**Pls1, Plastin-1, Mus musculus**

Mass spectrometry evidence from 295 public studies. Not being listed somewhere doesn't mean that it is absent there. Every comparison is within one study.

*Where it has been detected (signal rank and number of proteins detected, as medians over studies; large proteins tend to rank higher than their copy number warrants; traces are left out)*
  small intestine [#84 of 5200 (3 studies, 50 to 110)]
  small intestine epithelium [#88 of 4200 (2 studies, 45 to 130)]
  intestinal juice [#27 of 360 (1 study)]
  intestine [#110 of 6000 (4 studies, 51 to 220)]
  jejunum [#98 of 4500 (4 studies, 30 to 160)]
  ileum [#91 of 1600 (3 studies, 75 to 120)]
  germinal vesicle oocytes [#140 of 3800 (2 studies, 110 to 180)]
  cecum [#160 of 4200 (1 study)]
  mini-oocytes [#240 of 6000 (1 study)]
  late 1-cell embryo [#230 of 5200 (2 studies, 200 to 250)]
  late 2-cell embryo [#230 of 5200 (2 studies, 210 to 250)]
  intestinal epithelial cells [#280 of 7300 (1 study)]
  full-grown oocytes [#190 of 3200 (2 studies, 160 to 220)]
  colon epithelial cells [#230 of 4700 (5 studies, 120 to 880)]
  MII oocytes [#210 of 3800 (4 studies, 170 to 360)]
  ileum (Mus musculus with Schistosoma mansoni) [#120 of 1100 (1 study)]
  gastric epithelial cells [#250 of 4400 (1 study)]
  proximal colon [#300 of 5900 (1 study)]
  colonic mucus [#160 of 1500 (1 study)]
  1-cell embryo [#190 of 2000 (2 studies)]
  distal colon [#340 of 6000 (1 study)]
  8-cell embryo [#190 of 1900 (4 studies, 170 to 290)]
  metaphase II oocytes [#180 of 1600 (1 study)]
  2-cell embryo [#200 of 1800 (2 studies)]
  oocytes [#210 of 2000 (9 studies, middle half 130 to 390)]
  4-cell embryo [#200 of 1700 (4 studies, 170 to 240)]
  pancreatic cancer cells [#460 of 7100 (1 study)]
  intestinal villus [#180 of 1000 (1 study)]
  colon epithelium (Mus musculus with Citrobacter rodentium) [#460 of 6300 (1 study)]
  intestinal organoids [#400 of 4600 (3 studies, 180 to 760)]
  morula [#310 of 2400 (4 studies, 230 to 400)]
  feces (microbial community with Mus musculus) [#190 of 680 (3 studies, 140 to 230)]
  intestinal crypts [#450 of 3800 (2 studies, 280 to 630)]
  large intestine [#660 of 7300 (1 study)]
  colon [#530 of 3300 (12 studies, middle half 350 to 570)]
  kidney [#660 of 4800 (28 studies, middle half 400 to 830)]
  pancreatic cancer organoids [#710 of 5100 (1 study)]
  Th17 cells [#570 of 3100 (1 study)]
  oocytes and preimplantation embryos [#530 of 2600 (1 study)]
  cortical thymic epithelial cells [#570 of 2900 (1 study)]
  colon (Mus musculus with Citrobacter rodentium) [#790 of 4700 (1 study)]
  urine [#530 of 2000 (1 study)]
  stomach [#1100 of 7700 (3 studies, 990 to 2000)]
  kidney (Mus musculus with Mouse kidney parvovirus) [#620 of 2100 (1 study)]
  midbrain [#990 of 5100 (1 study)]
  Paneth cells [#960 of 4600 (1 study)]
  blastocyst [#920 of 4200 (3 studies, 900 to 1200)]
  kidney cortex [#590 of 1700 (2 studies, 450 to 740)]
  spermatocytes [#1200 of 7000 (1 study)]
  tendon [#720 of 2300 (1 study)]
  kidney tubules [#1200 of 6100 (2 studies, 790 to 1600)]
  kidney glomerulus [#1400 of 8800 (1 study)]
  nucleus pulposus [#1000 of 4300 (1 study)]
  iKras PDAC cells [#1100 of 5100 (1 study)]
  lung adenocarcinoma cells [#1200 of 5500 (1 study)]
  Paneth cells (Mus musculus with Salmonella enterica) [#1100 of 4600 (1 study)]
  forebrain [#1500 of 7600 (1 study)]
  cecal submucosal edema [#810 of 2100 (1 study)]
  tenocytes [#1400 of 6200 (1 study)]
  pancreatic epithelial cells [#1400 of 5400 (1 study)]
  feces [#620 of 990 (1 study)]
  glomerulus [#1500 of 5100 (4 studies, 1300 to 4300)]
  abscess interface (Mus musculus with Staphylococcus aureus) [#980 of 2200 (1 study)]
  granulosa cells [#1200 of 3200 (1 study)]
  colon crypt stem cells [#890 of 1600 (1 study)]
  cecal contents (microbial community with Mus musculus) [#970 of 1800 (1 study)]
  glomeruli [#2200 of 9700 (1 study)]
  alveolar type 2 cells [#1400 of 3700 (1 study)]
  thalamus [#2200 of 8800 (1 study)]
  hepatocytes [#2000 of 7100 (2 studies, 1800 to 2300)]
  colon absorptive progenitor cells [#1000 of 1600 (1 study)]
  Hepa 1-6 cells [#2000 of 6100 (2 studies, 1700 to 2300)]
  lacrimal gland [#990 of 1500 (1 study)]
  cortical astrocytes [#2200 of 6500 (1 study)]
  embryo [#2000 of 5400 (2 studies, 190 to 3900)]
  hypothalamus [#2200 of 6200 (4 studies, 1400 to 4000)]
  RIL-175 cells [#1200 of 1900 (1 study)]
  liver [#2100 of 5600 (30 studies, middle half 1200 to 2900)]
  striatum [#2300 of 6100 (6 studies, 830 to 3300)]
  testis [#2800 of 8900 (2 studies, 2500 to 3100)]
  lung [#2200 of 5700 (17 studies, middle half 1600 to 2400)]
  spleen [#2600 of 7500 (9 studies, middle half 1900 to 2800)]
  LM3 cells [#2300 of 5800 (1 study)]
  pancreas [#2600 of 7000 (3 studies, 1100 to 3100)]
  corpus callosum [#2200 of 5100 (2 studies, 1900 to 2500)]
  ventral tegmental area [#1800 of 3200 (1 study)]
  right ventricle [#2200 of 4900 (1 study)]
  IMG microglial cells [#2900 of 8100 (1 study)]
  embryonic fibroblasts [#2600 of 6600 (6 studies, 1800 to 5500)]
  MH22a cells [#2600 of 6300 (1 study)]
  thymus [#2900 of 7900 (2 studies, 1600 to 4100)]
  brain [#2500 of 6000 (24 studies, middle half 1700 to 3000)]
  spermatogonia [#2600 of 5900 (2 studies, 2500 to 2600)]
  prefrontal cortex [#2600 of 6200 (1 study)]
  left ventricle [#2300 of 4800 (1 study)]
  astrocytes [#2800 of 6800 (2 studies, 2200 to 3400)]
  frontal cortex [#2500 of 5400 (2 studies, 1800 to 3200)]
  bone marrow [#3000 of 7600 (2 studies, 2200 to 3800)]
  quadriceps muscle [#2200 of 4000 (1 study)]
  hepatoma cells [#3400 of 8600 (1 study)]
  spinal cord [#2200 of 3500 (3 studies, 2000 to 2300)]
  posterior presomitic mesoderm [#3200 of 7400 (1 study)]
  MIN6 cells [#3400 of 8300 (1 study)]
  cerebellum [#3100 of 6300 (6 studies, 290 to 4200)]
  cortical cultures [#2500 of 4200 (1 study)]
  cerebral cortex [#3200 of 6800 (5 studies, 2500 to 3800)]
  ovary [#3500 of 7900 (1 study)]
  T cells [#2600 of 4300 (2 studies, 530 to 4600)]
  activated splenocytes [#2800 of 5000 (1 study)]
  embryo head [#3400 of 7400 (1 study)]
  AML12 cells [#2500 of 3900 (2 studies, 2400 to 2500)]
  brain endothelial cells [#3300 of 6400 (2 studies, 3200 to 3400)]
  pancreatic islets [#3600 of 7200 (4 studies, 2800 to 4100)]
  embryonic stem cells [#3000 of 5100 (10 studies, middle half 2300 to 3400)]
  hippocampus [#3200 of 5800 (15 studies, middle half 2600 to 3700)]
  nucleus accumbens [#3200 of 5400 (1 study)]
  N9 microglia [#3400 of 6300 (1 study)]
  anterior presomitic mesoderm [#3900 of 7500 (1 study)]
  small cell lung cancer cells [#3500 of 5700 (1 study)]
  somites [#4000 of 7500 (1 study)]
  retina [#3100 of 4500 (3 studies, 2500 to 4900)]
  Ba/F3 cells [#3600 of 5700 (1 study)]
  right atrium [#3700 of 5500 (1 study)]
  gastruloids [#3700 of 5500 (1 study)]
  pluripotent stem cells [#4300 of 7000 (1 study)]
  blood myeloid cells [#4100 of 6000 (1 study)]
  CGR8 cells [#4100 of 6000 (1 study)]
  bone marrow-derived macrophages [#4800 of 7800 (1 study)]
  ML-1 cells [#4700 of 7000 (1 study)]
  subcutaneous adipose tissue [#5800 of 8700 (1 study)]

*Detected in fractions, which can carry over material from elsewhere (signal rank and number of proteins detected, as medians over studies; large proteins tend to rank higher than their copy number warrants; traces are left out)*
  intestinal organoids, mitochondria [#110 of 2700 (1 study)]
  small intestine, extracellular vesicles [#66 of 900 (1 study)]
  kidney, integral membranes [#150 of 1700 (1 study)]
  intestine, integral membranes [#340 of 1900 (1 study)]
  brain and spinal cord, myelin [#630 of 4400 (1 study)]
  striatum, synaptosomes [#1000 of 7800 (1 study)]
  pancreatic cancer cells, culture medium [#670 of 2800 (1 study)]
  8661 pancreatic cancer cells, culture medium [#740 of 2600 (1 study)]

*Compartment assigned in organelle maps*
  actin cytoskeleton [E14TG2a cells]
  cytoplasm [liver]

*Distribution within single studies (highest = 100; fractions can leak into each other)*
  germinal vesicle oocytes 100, metaphase II oocytes 94, 1-cell embryo 85, 2-cell embryo 81, down to blastocyst 12
  kidney 100, brain 30, liver 12
  intestinal villus 100, intestinal smooth muscle 28, intestinal crypt (Paneth cell-enriched) 11
  kidney 100, lung 80, spleen 3
  4-cell embryo 100, late 2-cell embryo 94, MII oocytes 91, late 1-cell embryo 86, down to blastocyst 24
  kidney 100, brain 24, liver 20
  small intestine 100, kidney 42, large intestine 32, stomach 19, down to liver 4
  fractions of neural stem cells: cytosol 100, whole 67, nucleus 22
  tectum 100, striatum 80, septum 72, cerebellum 67, down to hippocampus 41

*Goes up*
  smooth muscle Srf knockout vs Cre-negative control, in whole aorta of Srf-floxed mice treated with tamoxifen: 2.3x (n=6)
  TLR9 ligand added vs none, in wild-type B cells stimulated with anti-IgM and anti-CD40, in splenic CD23+ B cells from mice, purified and stimulated in vitro: 6.4x (n=4)
  TLR9 ligand added vs none, in Rock1 knockout B cells stimulated with anti-IgM and anti-CD40, in splenic CD23+ B cells from mice, purified and stimulated in vitro: 8.1x (n=4)
  4 weeks vs 1 week of age, in brain of C57BL/6J mice: 2.4x (n=9)
  3 months vs 1 month old, wild type, in crude synaptic vesicle fraction from brains of mice: 1.8x (n=3)
  high-fat diet vs normal chow diet, in interscapular brown adipose tissue of mice: 1.3x (n=4)
  interferon gamma vs untreated, in cultured Kras-driven mouse cancer cells (PMXS vector control line): 1.6x (n=3)
  48 h of epiblast-like cell induction vs untreated, in mouse embryonic stem cells (E14TG2a) differentiated towards epiblast-like cells: 2x (n=4)
  72 h of epiblast-like cell induction vs untreated, in mouse embryonic stem cells (E14TG2a) differentiated towards epiblast-like cells: 3.5x (n=4)
  epiblast-like stem cells (72 h) vs 2iL ground state, in mouse E14Tg2a embryonic stem cells: 1.7x (n=3)
  2iL to serum/LIF for 1 day vs 2iL, in mouse E14Tg2a embryonic stem cells: 2.1x (n=3)
  2iL to serum/LIF for 3 days vs 2iL, in mouse E14Tg2a embryonic stem cells: 2.9x (n=3)
  2iL to serum/LIF for 7 days vs 2iL, in mouse E14Tg2a embryonic stem cells: 3.5x (n=3)
  XO vs XX wild type, in female 1.8 XX mouse embryonic stem cells: 1.7x (n=6)
  epiblast-like cells (48 h differentiation) vs naive embryonic stem cells, both wild type, in epiblast-like cells differentiated for 48 h from mouse J1 embryonic stem cells vs naive mouse J1 embryonic stem cells cultured in 2i/LIF: 1.9x (n=3)
  50 nM rapamycin (40 h) vs DMSO in Elp3 knockout cells, in mouse EPP2 pancreatic cancer cells with doxycycline-induced Cas9: 1.7x (n=5)
  differentiated enterocyte-like state (Wnt inhibition with IWP-2) vs crypt-like state (Wnt stimulation with CHIR99021), in mini-gut organoids grown from mouse Lgr5+ intestinal stem cells in Matrigel: 2.5x (n=3)
  differentiated enterocyte-like state (Wnt inhibition with IWP-2) vs crypt-like state (Wnt stimulation with CHIR99021), in culture medium of mini-gut organoids grown from mouse Lgr5+ intestinal stem cells: 2x (n=2)
  differentiated (Wnt inhibition, IWP-2) vs crypt-like (Wnt stimulation, CHIR99021), in mini-gut organoids grown in Matrigel from mouse Lgr5+ intestinal stem cells: 2.5x (n=3)
  4-OHT-induced Cdk8 deletion (Cdk8/19 knockout) vs ethanol vehicle, in small intestinal organoids from VillinCreER T2 Cdk8 flox/flox Cdk19 knockout mice: 1.6x (n=3)
  4 weeks vs 1 week of age, in kidney of C57BL/6J mice: 2.3x (n=10)
  high-fat diet, L-NAME and chronic hypoxia vs standard chow diet, in left ventricle of adult mice: 1.5x (n=5)
  hepatocyte-specific HyD-LIR-Venus expression (Alb-Cre) vs HyD-LIR flox/flox control without Cre, in livers of 5-week-old HyD-LIR flox/flox mice: 37x
  SEKI melanoma xenograft cachexia vs tumour-free controls, males, in liver of BALB/c nude mice: 1.4x (n=2)
  liver-specific Lonp1 knockout vs wild type, in liver of mice: 3.1x (n=3)
  hepatocyte-specific Atg7 knockout vs control, in cytoplasmic fraction of livers from 3-month-old C57BL/6 mice: 40x
  hepatocyte Atg7 knockout with p62 S351A vs control, in cytoplasmic fraction of livers from 3-month-old C57BL/6 mice: 28x
  hepatocyte Atg7 knockout with p62 T352A vs control, in cytoplasmic fraction of livers from 3-month-old C57BL/6 mice: 6.3x
  tirapazamine-resistant subline (kept in 5 µM tirapazamine) vs parental line, in mouse MH22a hepatoma cells: 1.5x (n=3)
  postnatal day 5 vs day 2, in oocytes isolated from mouse ovaries: 3.4x (n=6)
  24 h 2D culture of primary hepatocytes vs whole liver, in primary hepatocytes isolated from liver of adult male C57BL/6NTac mice and 2D-cultured vs liver of adult male C57BL/6NTac mice: quantified only in Cultured 24 h (n=8)
  chronic hypoxia vs standard chow diet (normoxia), in right ventricle of adult mice: 1.7x (n=4)
  round spermatids vs late diplotene spermatocytes, in sorted male germ cells from mouse testis: 2.8x (n=3)
  4 weeks vs 1 week of age, in spleen of C57BL/6J mice: 1.9x (n=10)

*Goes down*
  blastocyst vs full-grown oocyte, in blastocysts from C57BL/6J female x PWK/PhJ male mice, cultured in vitro from 8-cell embryos vs full-grown oocytes of C57BL/6J female mice: 14x (n=2)
  wild-type C. rodentium-attached cells (6 dpi) vs uninfected, in EpCAM+ colonic epithelial cells sorted from distal colon of C57BL/6 mice: 2.6x (n=3)
  CRM12 C. rodentium-attached cells (6 dpi) vs uninfected, in EpCAM+ colonic epithelial cells sorted from distal colon of C57BL/6 mice: 2.2x (n=3)
  Beng50 vs untreated, wild-type cells, in cultured mouse cells with wild-type ZNG1: 1.6x (n=4)
  ZNG1 mutant vs wild type, both with Beng50, in cultured mouse cells with mutant ZNG1 vs cultured mouse cells with wild-type ZNG1: 1.6x (n=4)
  CYLD-deficient vs wild-type, day 3 of reprogramming, in mouse embryonic fibroblasts and early iPSC colonies during reprogramming with Yamanaka factors: 1.9x (n=3)
  CYLD-deficient vs wild-type, day 4 of reprogramming, in mouse embryonic fibroblasts and early iPSC colonies during reprogramming with Yamanaka factors: 4.4x (n=3)
  day 3 vs day 0 of reprogramming, wild-type, in mouse embryonic fibroblasts and early iPSC colonies during reprogramming with Yamanaka factors: 2.3x (n=3)
  day 3 vs day 0 of reprogramming, CYLD-deficient, in mouse embryonic fibroblasts and early iPSC colonies during reprogramming with Yamanaka factors: 2.7x (n=3)
  96 h vs 0 h, in mouse embryonic stem cell-derived gastruloids: 2.1x (n=3)
  120 h vs 0 h, in mouse embryonic stem cell-derived gastruloids: quantified only in 0 h (n=3)
  48 h vs 0 h, in mouse embryonic stem cell-derived gastruloids: 1.8x (n=3)
  72 h vs 0 h, in mouse embryonic stem cell-derived gastruloids: 3.2x (n=3)
  wild-type Citrobacter rodentium infection vs uninfected, in intestinal epithelial cells isolated from the colon of mice: 1.4x (n=2)
  unilateral ureteral obstruction vs sham operation, in kidney of adult mice: 16x (n=5)
  Slc6a6 (TauT) knockout vs wild type, in Lin-negative leukemia stem cells sorted from spleens of leukemic mice: 4.7x (n=5)
  4 weeks vs 1 week of age, in liver of C57BL/6J mice: 2.5x (n=10)
  p62 T352A knock-in vs p62 wild type, both with hepatocyte Atg7 knockout, in cytoplasmic fraction of livers from 3-month-old C57BL/6 mice: 7.1x
  Ndufs4 knockout vs non-targeting control, in allograft tumors of mouse melanoma cells grown in C57BL/6 mice: 1.5x (n=4)
  zygotene vs leptotene spermatocytes, in sorted male germ cells from mouse testis: 2x (n=3)
  early pachytene vs zygotene spermatocytes, in sorted male germ cells from mouse testis: 1.7x (n=3)
  early diplotene vs late pachytene spermatocytes, in sorted male germ cells from mouse testis: 1.7x (n=3)

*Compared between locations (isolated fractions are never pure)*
  MoVes vs small EVs, in extracellular vesicles from mouse 4T1 breast cancer cells: 4.1x higher (n=3)
  abscess interface vs cortex, 10 days post infection, in Mus musculus: quantified only in Cortex 10 dpi (n=2)
  isolated brain endothelial cells vs full brain tissue, in Mus musculus: 3.7x lower (n=4)
  cTECs vs mTECs, in Mus musculus: 1.3x higher (n=3)
  crypt region (Paneth cell-enriched) vs villi, in laser-capture microdissected regions of mouse small intestine: 9.3x lower (n=3)
  kidney vs brain, in Mus musculus: 3.3x higher (n=2)
  kidney vs brain, in Mus musculus: 4.1x higher (n=2)
  kidney vs liver, ZT10, in Mus musculus nuclear extract: 15x higher (n=3)
  abscess vs cortex, 10 days post infection, in Mus musculus: quantified only in Cortex 10 dpi (n=2)
  Lgr5-high cells vs Lgr5-low cells, in Mus musculus: 3.2x lower (n=12)
  liver vs brain, in Mus musculus: 2.5x lower (n=2)
  lung vs liver, ZT10, in Mus musculus nuclear extract: 7.2x higher (n=3)
  nucleus vs whole cell input, in mouse neural stem cells: 2.9x lower (n=4)
  nucleus vs cytosol, in mouse neural stem cells: 4.5x lower (n=4)
  epithelial cell-enriched fraction vs whole jejunum tissue, in Mus musculus: 2.4x higher (n=9)